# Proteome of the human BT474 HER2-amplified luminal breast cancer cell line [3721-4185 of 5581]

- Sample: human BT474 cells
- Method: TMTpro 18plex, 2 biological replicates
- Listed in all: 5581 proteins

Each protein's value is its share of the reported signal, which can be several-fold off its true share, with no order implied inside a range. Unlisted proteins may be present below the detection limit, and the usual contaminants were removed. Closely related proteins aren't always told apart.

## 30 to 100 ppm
ABCC11; ABHD12; ABHD16A; ABLIM3; ACTBL2; ACY1; ACYP2; ADAM10; AFF4; AGO1; AGPAT3; AHCYL2; AHDC1; AIDA; AJUBA; AKR7A2; AKT2; ALAS1; ALDH5A1; ALG3; ALG6.
ALKBH6; AMBRA1; ANO10; ANXA8; AP5S1; APLP2; APOBEC3B; APOL2; APPL1; ARB2A; ARHGEF10; ARID1B; ARPP19; ATG2B; ATG9A; ATL2; B3GAT3; B4GALT1; BABAM1; BAG4; BCAP29.
BCAR1; BCAR3; BCKDHA; BCL7B; BCR; BEND3; BICD2; BIN1; BLTP1; BOLA2; BRAP; BSPRY; BUB1B; C11orf98; C17orf75; C2CD2L; C2orf49; C6orf89; CACTIN; CALCOCO2; CAMK2G.
CAMSAP2; CASP1; CBL; CBX8; CCDC12; CCDC137; CD109; CDAN1; CDC34; CDC42BPA; CDK5RAP1; CDK6; CEMIP2; CEP192; CEP43; CFL2; CGGBP1; CGN; CHCHD3; CHD2; CHD6.
CHEK1; CHID1; CHMP2A; CIAO3; CIC; CLTA; CMSS1; CNOT2; COBLL1; COMMD2; COMMD4; COMMD9; COPZ1; CORO2A; COTL1; COX7C; CPEB4; CPPED1; CPVL; CREBBP; CRTC2.
CSNK1G1; CTSC; CTTNBP2NL; CUX1; CWC15; CYB5B; CYBC1; CYHR1; DAD1; DAP; DAPK3; DAXX; DCAF7; DCAKD; DCTD; DDX55; DDX59; DENND4A; DNAJC17; DNAJC21; DNASE2.
DOCK1; DPF2; DPY30; DSCC1; DTD1; DTWD1; DUSP23; DYNC2H1; EAF1; EARS2; ECD; EFHD2; EHBP1L1; EHMT2; EIF2AK1; EMC7; EMG1; EPB41; EPG5; EPS8; ERGIC2.
ERI1; EXOSC7; EXTL2; FADS1; FAM111A; FAM120C; FAM136A; FAM98C; FASTKD1; FBXO3; FBXO30; FEZ2; FKBP9; FLYWCH2; FN3K; FNDC3B; FNTA; FPGS; FTSJ1; GCFC2; GGA1.
GGA2; GGA3; GINS3; GLA; GLUL; GMEB1; GMPR2; GNA15; GOLGA1; GOLM2; GPAA1; GTF2B; GTF2E1; GTSE1; H3C15; HAT1; HAUS4; HEATR6; HEXIM1; HGS; HLCS.
HNRNPH2; HOMER3; HOOK3; HTATIP2; HTRA2; IKBKG; INPP5K; INTS2; ITGB5; ITPRIPL2; IWS1; KCTD10; KCTD15; KIF16B; KIF22; KIF3A; KIF3B; KLRG2; KNL1; KNOP1; KRI1.
LACTB; LAMTOR5; LDLRAP1; LEMD2; LMAN2L; LPCAT4; LRP1; LSM6; LTV1; LUZP1; MACROD1; MAEA; MAPKAP1; MARS2; MBLAC2; MBOAT7; MED13L; MED21; MED6; MED8; MEMO1.
MFN2; MFSD5; MGAT2; MIA2; MIEF1; MINPP1; MPG; MPPE1; MRM3; MRPL14; MRPL27; MRPL40; MRPL58; MRPS24; MRPS26; MRS2; MTARC1; MYO9A; NAA16; NADSYN1; NCAM2.
NDUFA2; NDUFA7; NDUFAF2; NDUFC2; NDUFS5; NECAP2; NECTIN1; NECTIN2; NEDD8; NME6; NMI; NMRK1; NR2F6; NSMAF; NSMCE3; NUBP2; NUDT16; NUDT4; NUP43; OBSL1; OMA1.
ORC2; ORC4; P4HTM; PAK1; PARD6A; PARG; PAXBP1; PCLAF; PDP1; PDPK1; PDXP; PDZD11; PEX5; PFDN4; PHLDA3; PHRF1; PIEZO1; PIGU; PIN1; PISD; PLA2G4A.
PMF1; PNKP; POC1A; POGLUT1; POLA2; POLG2; POLR1D; POLR2L; POLR2M; PPIE; PPIL2; PPIL3; PRAF2; PRDM2; PRKACB; PSME3IP1; PTPN12; PTPN14; PTPN6; PTPRE; PTPRK.
PTRH1; PUS3; PXK; PYCR3; PYM1; QSER1; RAB11B; RAB20; RAB38; RAB4B; RABGAP1L; RALA; RALBP1; RBCK1; RBM18; RBM5; RDH14; RDX; REEP6; REXO2; RHOC.
RNF114; RNF169; RNF25; RPA3; RPRD2; RPS21; RPS26; RPS28; RPUSD4; RRP36; SAMD1; SAMD9; SCML2; SCO1; SDCBP; SEC61B; SELENOH; SEPHS2; SEPTIN8; SH3BP1; SIAH2.
SIPA1L1; SLC25A16; SLC25A35; SLC25A44; SLC27A1; SLC36A1; SLC5A6; SMARCA1; SMARCB1; SMIM12; SNIP1; SNRPC; SORL1; SP3; SPAST; SPATS2L; SPDL1; SPG21; SPTY2D1; SREBF1; SREK1.
SRPK2; SRSF10; STK17B; STK24; STK3; STRN3; SUDS3; SUMO1; SUOX; TACC3; TAF2; TAF5; TARDBP; TBC1D14; TBC1D2; TBCB; TBPL1; TCEAL5; TCF20; TEAD1; TEP1.
TEX30; TFG; TGOLN2; TIMM23; TIMM50; TIMM8A; TM9SF1; TMEM109; TMEM11; TMEM131; TMEM135; TMEM147; TMEM41A; TMEM63A; TNFAIP2; TOM1; TOR1AIP2; TPCN1; TPRG1L; TRADD; TRAF6.
TRAPPC1; TRAPPC2B; TRIM21; TRIM32; TRIM65; TRIP6; TRMT1; TRMT11; TRMT112; TRPS1; TTC4; TTI2; TUBGCP5; TXN2; TXNRD3; UBA52; UBE2J1; UBE2S; UBE3D; UBQLN2; UBR3.
UCK2; UGGT2; UPP1; UQCRQ; USP20; USP4; UTP3; VASN; VGLL4; WDR47; WDR48; WDR70; WDR76; WWP2; XXYLT1; YBX1; YTHDF3; ZBED6; ZBTB10; ZBTB33; ZDHHC13.
ZNF185; ZNF609; ZYG11B.